# Saccharomyces cerevisiae OLA1 Obg-like ATPase 1

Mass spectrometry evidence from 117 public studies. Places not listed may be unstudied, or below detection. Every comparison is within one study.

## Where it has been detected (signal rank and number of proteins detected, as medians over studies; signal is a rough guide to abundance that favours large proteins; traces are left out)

• cultured cells: rank 160 of 2800 (99 studies, middle half 120 to 210)
• colonies: rank 220 of 2500 (1 study)
• meiotic cells: rank 380 of 2600 (1 study)
• yeast bread (Triticum aestivum with Saccharomyces cerevisiae): rank 380 of 1400 (1 study)

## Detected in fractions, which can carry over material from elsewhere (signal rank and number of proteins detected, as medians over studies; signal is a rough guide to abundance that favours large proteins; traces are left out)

• cultured cells, polysome fraction F2 (disomes): rank 38 of 920 (1 study)
• cultured cells, heavy polysome fraction F5: rank 34 of 680 (1 study)
• cultured cells, polysome fraction F3: rank 44 of 840 (1 study)
• cultured cells, polysome fraction F4: rank 47 of 810 (1 study)
• cultured cells, soluble fraction: rank 97 of 2700 (3 studies, 77 to 160)
• cultured cells, monosome fraction F1: rank 62 of 1000 (1 study)
• cultured cells, carbonate-washed membranes: rank 110 of 2900 (1 study)
• cultured cells, ribosomes: rank 110 of 1900 (1 study)
• cultured cells, cytosol: rank 150 of 2600 (1 study)
• cultured cells, 78,000 g pellet: rank 170 of 2800 (1 study)
• cultured cells, crude membranes: rank 200 of 3500 (1 study)
• cultured cells, 24,000 g pellet: rank 200 of 3400 (1 study)
• cultured cells, nucleus: rank 210 of 3400 (2 studies, 97 to 320)
• cultured cells, chromatin: rank 250 of 4300 (2 studies, 170 to 340)
• cultured cells, 12,000 g pellet: rank 240 of 3600 (1 study)
• cultured cells, insoluble fraction: rank 230 of 3000 (2 studies, 210 to 260)
• cultured cells, 1,000 g pellet: rank 320 of 3900 (1 study)
• cultured cells, 6,000 g pellet: rank 350 of 4000 (1 study)
• cultured cells, pellet fraction (high molecular weight complexes): rank 160 of 830 (1 study)
• cultured cells, ER membranes, Elo3 immunoisolation: rank 260 of 2100 (1 study)
• cultured cells, 3,000 g pellet: rank 370 of 3900 (1 study)
• cultured cells, vacuolar membrane: rank 430 of 2600 (1 study)
• cultured cells, ER membranes, Rtn1 immunoisolation: rank 340 of 1600 (1 study)
• cultured cells, mitochondria: rank 500 of 2900 (4 studies, 350 to 580)

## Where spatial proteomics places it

• cytosol: yeast cells

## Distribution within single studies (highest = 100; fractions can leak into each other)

• fractions of cultured cells: 100 kDa filter retentate 100, 50 kDa filter retentate 50, 30 kDa filter retentate 43
• fractions of cultured cells: cytosol 100, 78,000 g pellet 70, 24,000 g pellet 43, 1,000 g pellet 38, down to 6,000 g pellet 29

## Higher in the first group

• Saccharomyces cerevisiae yeast cells in beer fermentation; 24 h vs start of fermentation: 2.6x (n=2)
• Saccharomyces cerevisiae chemostat cultures at dilution rate 0.2 per hour; nitrogen limitation (C/N 50) vs carbon limitation: 1.6x (n=2)
• Saccharomyces cerevisiae anchor-away strain cells; 42 °C for 30 min vs 25 °C, control strain: 3.7x (n=3)
• Saccharomyces cerevisiae anchor-away strain cells; 42 °C for 30 min vs 25 °C, Hsf1-depleted Msn2/4-deleted cells: 4x (n=3)

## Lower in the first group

• wild-type Saccharomyces cerevisiae cells grown in SCD medium; tunicamycin (4 h) vs untreated: 1.6x (n=4)
• wild-type Saccharomyces cerevisiae cells grown in SCD medium; tunicamycin (4 h) vs untreated, in rpn4 deletion cells: 1.6x (n=4)
• soluble fraction of Saccharomyces cerevisiae cultures; 42 °C for 30 min vs 25 °C: 2.8x (n=6)
• soluble fraction of Saccharomyces cerevisiae cultures; 42 °C for 30 min then recovery at 25 °C vs 25 °C: 1.5x (n=3)
• soluble fraction of Saccharomyces cerevisiae cultures; 46 °C for 10 min vs 25 °C: 21x (n=3)
• soluble fraction of Saccharomyces cerevisiae cultures; 46 °C for 30 min vs 25 °C: 33x (n=3)
• Saccharomyces cerevisiae cells; Hsf1 depletion with Msn2/Msn4 deletion vs wild type, at 42 °C for 60 min: 8.5x (n=3)
• haploid Saccharomyces cerevisiae cells grown in SCD medium; prior heat shock vs no heat shock, 1 h glucose starvation: 1.5x (n=4)

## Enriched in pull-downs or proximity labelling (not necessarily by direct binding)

• Xrn1-TAP affinity purifications from Saccharomyces cerevisiae (BY4741 background) vs total cell extracts of Saccharomyces cerevisiae Xrn1-TAP strain (BY4741 background); Xrn1-TAP eluate vs total cell extract, post-diauxic shift: 3x (n=3)
• anti-Myc pull-downs from Saccharomyces cerevisiae cells; Myc-tagged wild-type Stm1 pull-down vs control pull-down: 3.2x (n=3)
• anti-Myc pull-downs from Saccharomyces cerevisiae cells; Myc-tagged N-terminal deletion Stm1 pull-down vs control pull-down: 2.6x (n=3)

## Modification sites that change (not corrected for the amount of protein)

• S101 phosphorylation (P38219): Saccharomyces cerevisiae BY4741 cells; starvation vs exponential growth: 3.3x higher (n=2)
• S116 phosphorylation (P38219): Saccharomyces cerevisiae BY4741 cells; starvation vs exponential growth: 14x higher (n=2)
• S119 phosphorylation (P38219): Saccharomyces cerevisiae cells grown in SD medium; heat shock vs exponential growth, both untreated: quantified only in heat shock untreated (n=3)
• S119 phosphorylation (P38219): Saccharomyces cerevisiae wild-type cells grown in synthetic dextrose complete medium; nitrogen starvation vs exponential growth, wild type: 2.1x lower (n=6)
• S34 phosphorylation (P38219): Saccharomyces cerevisiae cells grown in synthetic dextrose complete medium; rapamycin for 1 h vs untreated, in npr1 deletion cells: 2.4x lower (n=3)
• S67 phosphorylation (P38219): Saccharomyces cerevisiae BY4741 cells; starvation vs exponential growth: 3.1x higher (n=2)